Title: Metabolites in wild-type Micro-Tom tomato ovaries two days before anthesis

Ovaries were collected from wild-type Micro-Tom tomato flowers two days before the flowers opened, before any pollination could occur. Extracts were chemically derivatized and measured by gas chromatography–time-of-flight mass spectrometry. This pre-anthesis stage is the baseline from which an ovary either sets fruit after pollination or stays arrested.

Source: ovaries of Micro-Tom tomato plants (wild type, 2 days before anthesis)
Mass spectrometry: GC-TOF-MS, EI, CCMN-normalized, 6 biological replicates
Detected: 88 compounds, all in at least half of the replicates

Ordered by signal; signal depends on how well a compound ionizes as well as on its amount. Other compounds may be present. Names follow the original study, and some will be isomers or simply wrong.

Sucrose
Glucose
Malic acid
Pyroglutamic acid
Phosphoric acid
Quinic acid
myo-Inositol
Aspartic acid
Succinic acid
Glutamine
Galactinol
Fructose
Palmitic acid
Lumichrome
Putrescine
4-Aminobutyric acid
Glucuronic acid
Shikimic acid
Galactonic acid
Citric acid
Saccharic acid
beta-Alanine
Linoleic acid
Alanine
3-Caffeoylquinic acid
Threonine
Phenylalanine
Isocitric acid
Glucose 6-phosphate
Xylose
Valine
Itaconic acid
Gluconic acid
Nicotinic acid
Serotonin
Cholesterol
Fumaric acid
Glutamic acid
alpha-Linolenic acid
2-Oxoglutaric acid
Fructose 6-phosphate
Glycerol 3-phosphate
Spermidine
Lactic acid
Nicotianamine
Serine
Isoleucine
Aconitic acid
Threonic acid
Galacturonic acid
myo-Inositol 1-phosphate
Lysine
2-Hydroxypyridine
Arabinose
Glycine
Ornithine
Tryptamine
Ribose
Mannose
Tyrosine
Methylfumaric acid
Glyceric acid
Tryptophan
Proline
Gluconolactone
Uracil
beta-Sitosterol
Allantoin
Pipecolic acid
Glycolic acid
Stigmasterol
3-Aminopiperidin-2-one
1,3-Diaminopropane
alpha-Tocopherol
Caffeic acid
Raffinose
Methionine
Homoserine
Phytol
Cystine
Histidine
Glutaric acid
Quercetin
Cysteine
Trehalose
Urea
Suberic acid
Sinapic acid

Sucrose, glucose and malic acid lead the list, as expected for a young carbon-importing sink organ. Quinic acid, shikimic acid and 3-caffeoylquinic acid (a chlorogenic acid) point to active phenylpropanoid metabolism. Glucose gives roughly twice the signal share of fructose.